**LPX1 (Peroxisomal membrane protein LPX1), Saccharomyces cerevisiae [Q12405]**

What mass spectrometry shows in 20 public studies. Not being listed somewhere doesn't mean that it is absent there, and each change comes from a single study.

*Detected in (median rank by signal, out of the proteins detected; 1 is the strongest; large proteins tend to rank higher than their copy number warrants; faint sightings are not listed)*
• meiotic cells; rank 1400 of 2600 (1 study)
• cultured cells; rank 2000 of 3900 (15 studies, middle half 1400 to 2300)
• colonies; rank 1600 of 2500 (1 study)

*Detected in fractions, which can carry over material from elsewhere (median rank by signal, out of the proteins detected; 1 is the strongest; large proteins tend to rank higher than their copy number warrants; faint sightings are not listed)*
• cultured cells, mitochondria; rank 1200 of 4100 (1 study)

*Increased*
• whi2 deletion vs wild type — Saccharomyces cerevisiae P1 strain colonies grown 4 days on GMA medium — 1.5x (n=3)
• psr1 psr2 double deletion vs wild type — Saccharomyces cerevisiae P1 strain colonies grown 4 days on GMA medium — 1.6x (n=3)
• ethanol vs glucose as carbon source, wild type — Saccharomyces cerevisiae cells — quantified only in WT ethanol (n=4)
• oleate vs glucose as carbon source — whole cells of Saccharomyces cerevisiae strain BY4741 — 880x (n=4)

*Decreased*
• nitrogen limitation (C/N 30) vs carbon limitation — Saccharomyces cerevisiae chemostat cultures at dilution rate 0.2 per hour — 3.1x (n=2)
• nitrogen limitation (C/N 50) vs carbon limitation — Saccharomyces cerevisiae chemostat cultures at dilution rate 0.2 per hour — 6x (n=2)
• nitrogen limitation (C/N 115) vs carbon limitation — Saccharomyces cerevisiae chemostat cultures at dilution rate 0.2 per hour — 10x (n=2)
• two-compartment scale-down system with glucose gradients vs single well-mixed chemostat — glucose-limited chemostat cultures of Saccharomyces cerevisiae CEN.PK113-7D — 2.2x (n=18)
• 2 h recovery vs YPE growth, wild type — Saccharomyces cerevisiae cells — 2.6x (n=3)